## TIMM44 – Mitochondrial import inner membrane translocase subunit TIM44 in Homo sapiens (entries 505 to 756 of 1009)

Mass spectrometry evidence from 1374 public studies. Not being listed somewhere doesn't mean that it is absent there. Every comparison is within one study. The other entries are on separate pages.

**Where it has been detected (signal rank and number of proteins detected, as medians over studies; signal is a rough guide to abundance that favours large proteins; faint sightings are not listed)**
- bone marrow leukemic blasts — #990 of 2200 (1 study)
- LM2 cells — #1800 of 7400 (1 study)
- Huh-7 Lunet cells — #1100 of 2700 (1 study)
- transplanted colon organoids — #1500 of 4700 (1 study)
- KGN cells — #1400 of 4100 (3 studies, 1300 to 1800)
- colon organoids — #1600 of 5400 (2 studies, 1300 to 1800)
- PEER cells — #1200 of 3400 (1 study)
- microglia — #1800 of 7200 (1 study)
- HGEK-16 gingival keratinocytes (Homo sapiens with Aggregatibacter actinomycetemcomitans) — #1200 of 3300 (1 study)
- 92-1 cells — #1200 of 2900 (1 study)
- HFF-1 cells — #1600 of 5400 (3 studies, 1100 to 1800)
- MCF-7 cells — #1500 of 4600 (31 studies, middle half 1200 to 1700)
- monocyte-derived macrophages — #1400 of 4300 (9 studies, middle half 970 to 2100)
- HEL cells — #1600 of 5500 (1 study)
- coronary artery endothelial cells — #1400 of 3900 (4 studies, 700 to 1900)
- brain — #1600 of 5100 (3 studies, 1500 to 2200)
- renal proximal tubular epithelial cells — #1900 of 7500 (1 study)
- A-498 cells — #1600 of 5300 (2 studies, 1500 to 1700)
- primary hepatocytes — #1600 of 5400 (2 studies, 1500 to 1700)
- glioblastoma tumor — #1200 of 3100 (1 study)
- bone marrow mesenchymal stromal cells — #1500 of 4800 (2 studies, 1400 to 1600)
- jejunal mucosa — #1800 of 6400 (1 study)
- ovarian tumor — #1900 of 7300 (3 studies, 1800 to 2100)
- PNT1A cells — #1600 of 5300 (1 study)
- HBEC3-KT cells — #1500 of 4600 (1 study)
- HPAF-II cells — #1400 of 3800 (2 studies, 1200 to 1600)
- A431/CCKBR cells — #1300 of 3500 (1 study)
- AC16 cells (Homo sapiens with Severe acute respiratory syndrome coronavirus 2) — #1500 of 4400 (1 study)
- perirhinal cortex — #1600 of 4900 (1 study)
- CCRF-CEM cells — #1300 of 3600 (1 study)
- cerebral organoids — #1600 of 5400 (9 studies, middle half 1200 to 2000)
- myoblasts (Homo sapiens with Zika virus) — #1300 of 3300 (1 study)
- HSC-6 cells — #1300 of 3200 (1 study)
- SCC13 cells — #1500 of 4400 (1 study)
- RMG-1 cells — #1100 of 2500 (1 study)
- NCI-H2030 cells — #1700 of 5600 (2 studies, 1400 to 1900)
- teratoma — #1300 of 3400 (1 study)
- liver microtissues — #820 of 1300 (1 study)
- H292 cells — #920 of 1700 (1 study)
- keratinocytes — #1400 of 4100 (6 studies, 540 to 1700)
- renal proximal tubular epithelial cells (Homo sapiens with BK polyomavirus) — #2000 of 7500 (1 study)
- MOLT-16 cells — #1300 of 3400 (1 study)
- fibroblasts — #1700 of 5700 (6 studies, 1200 to 2500)
- HGEK-16 gingival keratinocytes (Homo sapiens with Aggregatibacter aphrophilus with Aggregatibacter actinomycetemcomitans) — #1300 of 3300 (1 study)
- H226 cells — #1300 of 3100 (1 study)
- tumor — #1800 of 6200 (1 study)
- Purkinje cells — #1300 of 3400 (1 study)
- breast cell lines — #1100 of 2300 (1 study)
- A549-ACE2 cells (Homo sapiens with Severe acute respiratory syndrome-related coronavirus) — #1800 of 5700 (1 study)
- P12-ICHIKAWA cells — #1300 of 3300 (1 study)
- NLF cells — #1400 of 3600 (1 study)
- T cells — #1400 of 3900 (6 studies, 800 to 1800)
- podocytes — #1300 of 2900 (1 study)
- nasal epithelium ALI culture (Homo sapiens with Severe acute respiratory syndrome coronavirus 2) — #1500 of 4300 (1 study)
- LPS141 cells — #1900 of 6600 (1 study)
- colorectal tumor — #1500 of 4000 (5 studies, 960 to 2000)
- colon — #1600 of 4400 (7 studies, 1200 to 3100)
- high-grade glioma — #1600 of 4600 (1 study)
- coronary artery smooth muscle cells — #1400 of 3600 (2 studies)
- trophectoderm stem cells — #1300 of 3000 (1 study)
- UMRC-2 cells — #1200 of 2400 (1 study)
- synovial fibroblasts — #1800 of 6000 (1 study)
- aortic endothelial cells — #1800 of 6100 (2 studies, 860 to 2800)
- OVSAHO cells — #1700 of 5000 (1 study)
- bone marrow reticulocytes — #990 of 1700 (1 study)
- nasal epithelium ALI culture — #1600 of 4300 (1 study)
- mammary epithelial and breast cancer cell lines — #1600 of 4300 (1 study)
- WM-266-4 cells — #1200 of 2500 (1 study)
- skin organoid epidermis — #2000 of 7100 (1 study)
- bronchial epithelial cells (Homo sapiens with Severe acute respiratory syndrome coronavirus 2) — #1700 of 5400 (1 study)
- intestinal organoid monolayers (Homo sapiens with microbial community) — #1900 of 6300 (1 study)
- type 2 skeletal muscle fibers — #1000 of 1900 (1 study)
- medulloblastoma — #2100 of 7700 (2 studies, 1600 to 2600)
- iPSC-derived microglia — #1700 of 4800 (4 studies, 1200 to 2200)
- white matter — #1700 of 5200 (2 studies, 1100 to 2400)
- lung tumor — #1700 of 4700 (5 studies, 380 to 2200)
- myoblasts — #1400 of 3400 (1 study)
- H1688 cells — #1100 of 2200 (1 study)
- olfactory neuroepithelial cells — #1300 of 2900 (1 study)
- MCF7-TR cells — #1400 of 3100 (1 study)
- giant cell tumor of bone cells — #2000 of 7000 (1 study)
- AsPC-1 cells — #1500 of 4000 (3 studies, 1300 to 1600)
- memory T cells — #1800 of 5500 (1 study)
- SK-N-BE(2)-C cells — #1700 of 4700 (1 study)
- ileum — #1400 of 3500 (1 study)
- lung — #1800 of 5300 (6 studies, 1500 to 3000)
- bronchial epithelial cells (Homo sapiens with Severe acute respiratory syndrome-related coronavirus) — #1800 of 5400 (1 study)
- colon mucosa — #1500 of 3700 (4 studies, 1400 to 1800)
- telencephalic organoids — #1900 of 5900 (1 study)
- thoracic aorta — #2000 of 6800 (1 study)
- HPDE cells — #1200 of 2500 (1 study)
- entorhinal cortex — #1700 of 4800 (1 study)
- pancreas — #1700 of 4500 (5 studies, 1000 to 2900)
- CD34+ bone marrow cells — #1600 of 4100 (1 study)
- WPMY-1 cells — #1400 of 3100 (1 study)
- iPSC-derived macrophages — #1700 of 4500 (4 studies, 1400 to 5100)
- iPSC-derived cortical neurons — #1800 of 5500 (2 studies, 800 to 2900)
- SQ20B cells — #1400 of 3200 (1 study)
- epidermal keratinocytes — #1400 of 3400 (2 studies, 860 to 2000)
- dentate gyrus — #1700 of 4900 (1 study)
- breast tumor — #1700 of 4400 (6 studies, 1100 to 2400)
- cardiac microtissue — #1400 of 3300 (1 study)
- ARPE-19 cells — #2000 of 6600 (2 studies, 1600 to 2500)
- PL45 cells — #1300 of 2500 (1 study)
- TIG-3 cells — #2100 of 6700 (1 study)
- Tig120 fibroblasts — #1500 of 3500 (1 study)
- iPSC-derived midbrain dopaminergic neurons — #2100 of 6800 (2 studies, 1800 to 2400)
- type 1 skeletal muscle fibers — #1100 of 1900 (1 study)
- intracellular in epithelial cells (Pseudomonas aeruginosa with Homo sapiens) — #1700 of 4200 (1 study)
- breast — #2100 of 6600 (2 studies, 1500 to 2700)
- H1944 cells — #1300 of 2700 (1 study)
- RPE1 cells — #1600 of 3800 (4 studies, 980 to 1800)
- colorectal adenoma — #1900 of 5200 (2 studies, 1800 to 1900)
- peripheral blood leukocytes — #1600 of 4100 (1 study)
- melanoma — #2200 of 7400 (2 studies, 1400 to 3100)
- cytotrophoblast progenitor cells — #1400 of 2900 (1 study)
- Merkel cell carcinoma xenograft tumor (Homo sapiens with Mus musculus) — #2700 of 11000 (1 study)
- hippocampus — #1700 of 4100 (4 studies, 1300 to 2300)
- IGROV1 cells — #1900 of 5200 (1 study)
- NBL-S cells — #1600 of 3900 (1 study)
- cardiac fibroblasts — #1500 of 3200 (2 studies, 1400 to 1600)
- blood platelets — #1600 of 3700 (2 studies, 1500 to 1700)
- myotubes — #1300 of 2500 (3 studies, 1000 to 1900)
- neuroepithelial stem cells — #1500 of 3200 (1 study)
- C1R cells — #1300 of 2200 (1 study)
- SCC-25 cells — #1500 of 3300 (1 study)
- EBC-1 cells — #1900 of 5000 (2 studies, 1500 to 2200)
- skin fibroblasts — #1700 of 4100 (9 studies, middle half 1000 to 1900)
- skeletal muscle myotubes — #1600 of 3400 (2 studies, 1100 to 2100)
- kidney tubules — #1900 of 5000 (1 study)
- A549 cells (Homo sapiens with Influenza B virus) — #2000 of 5300 (1 study)
- LX-2 cells — #2300 of 7300 (2 studies, 1900 to 2700)
- sensorimotor cortex — #1500 of 3200 (1 study)
- tonsil — #1900 of 5000 (1 study)
- 786-O cells — #1300 of 2200 (1 study)
- macrophages — #1600 of 3600 (2 studies, 1300 to 1900)
- KARPAS-45 cells — #1600 of 3400 (1 study)
- placental villi (Homo sapiens with Zika virus) — #1500 of 3200 (1 study)
- ALL-SIL cells — #1600 of 3300 (1 study)
- intrahepatic cholangiocarcinoma cell lines — #1400 of 2700 (1 study)
- HPB-ALL cells — #1600 of 3200 (1 study)
- adipose-derived stem cells — #1500 of 3100 (1 study)
- naive T cells — #2000 of 5400 (1 study)
- parietal cortex — #1700 of 3700 (1 study)
- MKN cells — #1300 of 2200 (1 study)
- CaOV3 cells — #2000 of 5000 (1 study)
- THP-1 cells (Homo sapiens with Mycobacterium marinum) — #1500 of 3100 (1 study)
- amniotic fluid cells — #1400 of 2700 (1 study)
- HSB-2 cells — #1600 of 3300 (1 study)
- CA1 region of hippocampus — #2000 of 5300 (1 study)
- urothelial tumoroids — #1700 of 3800 (1 study)
- JSQ-3 cells — #1600 of 3300 (1 study)
- differentiated neurons — #1600 of 3200 (1 study)
- HMEC-1 cells — #1600 of 3300 (1 study)
- CD8+ T cell clones — #1500 of 2800 (1 study)
- KURAMOCHI cells — #2000 of 5100 (1 study)
- craniopharyngioma — #1700 of 3600 (1 study)
- LOUCY cells — #1700 of 3600 (1 study)
- SNU-387 cells — #2200 of 6300 (2 studies, 1600 to 2800)
- B cells — #2000 of 4900 (2 studies)
- hematopoietic stem cells — #1700 of 3500 (1 study)
- exocrine pancreas parenchyma — #2200 of 5900 (1 study)
- A549 cells (Homo sapiens with Severe acute respiratory syndrome coronavirus 2) — #1800 of 4100 (4 studies, 1400 to 2300)
- dorsolateral prefrontal cortex — #1500 of 2800 (1 study)
- paraganglioma — #1700 of 3500 (1 study)
- jejunal enteroids — #2300 of 6700 (1 study)
- activated CD4+ T cells — #1700 of 3400 (1 study)
- middle temporal gyrus — #1600 of 3200 (1 study)
- anterior lens capsule — #2100 of 5500 (1 study)
- HD-MB03 cells — #1900 of 4300 (2 studies, 1200 to 2600)
- osteoblasts — #2400 of 7100 (1 study)
- Caki-1 cells — #1500 of 2800 (2 studies, 1400 to 1600)
- dental pulp stem cells — #1900 of 4400 (1 study)
- NCI-H1650 cells — #1700 of 3300 (1 study)
- bile duct — #2000 of 4600 (1 study)
- SUP-T1 cells — #1500 of 2700 (2 studies, 1300 to 1700)
- EGI-1 cells — #2200 of 5800 (1 study)
- monocytes (Homo sapiens with Zika virus) — #1600 of 2800 (1 study)
- low-density neutrophils — #1700 of 3200 (1 study)
- IMR-90 cells — #2500 of 7500 (1 study)
- mature monocyte-derived dendritic cells — #1800 of 3800 (1 study)
- bronchial epithelial cells — #2000 of 4600 (2 studies, 1800 to 2200)
- substantia nigra — #2100 of 5000 (2 studies, 1900 to 2300)
- medulloblastoma tumor — #2700 of 8300 (1 study)
- ACHN cells — #1700 of 3400 (1 study)
- NIH:OVCAR-3 cells — #2100 of 4900 (1 study)
- alveolar type 2 epithelial cells — #1500 of 2600 (1 study)
- thyroid — #1400 of 2200 (1 study)
- colon submucosa/wall — #1600 of 3000 (1 study)
- QH cells — #1800 of 3500 (1 study)
- rectal cancer — #1900 of 4000 (1 study)
- occipital cortex — #1900 of 3800 (1 study)
- Hs 766T cells — #1500 of 2400 (2 studies, 1300 to 1700)
- monocyte-derived mature dendritic cells (Homo sapiens with Human alphaherpesvirus 1) — #1900 of 3900 (1 study)
- right atrial appendage — #1900 of 3900 (1 study)
- oral squamous cell carcinoma — #2100 of 4600 (1 study)
- brain endothelial cells — #2800 of 8500 (1 study)
- HFE145 cells — #1500 of 2400 (1 study)
- blood outgrowth endothelial cells — #2800 of 8300 (1 study)
- aortic smooth muscle cells — #2200 of 5300 (1 study)
- carotid atherosclerotic plaque — #2100 of 4400 (1 study)
- exocrine pancreas — #2400 of 5800 (2 studies, 1700 to 3100)
- gingival fibroblasts (Homo sapiens with Human alphaherpesvirus 1) — #2200 of 5200 (1 study)
- SUIT-2 cells — #1500 of 2300 (2 studies, 1200 to 1700)
- LN-18 cells — #1500 of 2300 (1 study)
- induced regulatory T cells — #1800 of 3500 (1 study)
- amnion — #1400 of 2100 (1 study)
- lung endothelial cells — #2900 of 8500 (1 study)
- sperm — #2200 of 5000 (4 studies, 1600 to 2600)
- brain organoids (Homo sapiens with Oropouche virus) — #2300 of 5200 (1 study)
- intermediate monocytes — #2000 of 4100 (1 study)
- chronic lymphocytic leukemia cells — #1900 of 3800 (3 studies, 1200 to 2100)
- kidney endothelial cells — #2900 of 8500 (1 study)
- regulatory T cells — #1800 of 3100 (1 study)
- mature monocyte-derived dendritic cells (Homo sapiens with human herpesvirus 1) — #1900 of 3800 (1 study)
- monocyte-derived mature dendritic cells — #2000 of 3900 (1 study)
- BxPC-3 cells — #1800 of 3300 (3 studies, 1500 to 1900)
- olfactory bulb — #1800 of 3000 (2 studies, 1600 to 1900)
- conventional CD4+ T cells — #1800 of 3000 (1 study)
- iris — #1700 of 2800 (1 study)
- cardiac endothelial cells — #3000 of 8400 (1 study)
- thyroid gland — #2100 of 4100 (2 studies, 1800 to 2400)
- placental villi — #1800 of 3200 (1 study)
- brainstem — #2100 of 4000 (1 study)
- brainstem organoids — #1800 of 3000 (1 study)
- frontal lobe — #1800 of 3000 (1 study)
- liver endothelial cells — #3000 of 8400 (1 study)
- ReN-derived astrocytes — #1600 of 2300 (1 study)
- triple-negative breast cancer cells — #1600 of 2300 (1 study)
- pancreatic tumor epithelium — #1900 of 3200 (1 study)
- meibomian gland carcinoma cells — #2000 of 3800 (1 study)
- Caki-2 cells — #1900 of 3300 (1 study)
- cultured adipocytes — #2600 of 6000 (1 study)
- platelets — #2000 of 3500 (4 studies, 1700 to 2200)
- mitral valve — #1800 of 3000 (1 study)
- HFF cells infected with parasites (Toxoplasma gondii with Homo sapiens) — #2100 of 4000 (1 study)
- pleura — #2500 of 5500 (1 study)
- ES-2 cells — #2300 of 4800 (1 study)
- epidermis of skin equivalent — #2000 of 3700 (1 study)
- skin-derived mast cells — #2200 of 4100 (1 study)
- CD3+ T cells — #1900 of 3100 (1 study)
- pheochromocytoma cells — #2100 of 3600 (1 study)
- urothelial tumor cells — #2100 of 3700 (1 study)
- neural stem cell spheroids — #1800 of 2600 (1 study)
- monocyte-derived mature dendritic cells (Homo sapiens with Human alphaherpesvirus 2) — #2200 of 3900 (1 study)
- skin — #2400 of 4700 (5 studies, 1800 to 3000)
- thymus — #2000 of 3100 (1 study)
- urinary bladder — #2400 of 4600 (1 study)
- monocytes — #2000 of 3000 (3 studies, 1500 to 2300)
- bone marrow mesenchymal progenitor cells — #2100 of 3500 (1 study)
- adipose tissue mast cells — #2000 of 3000 (1 study)
- temporal lobe — #2300 of 3800 (1 study)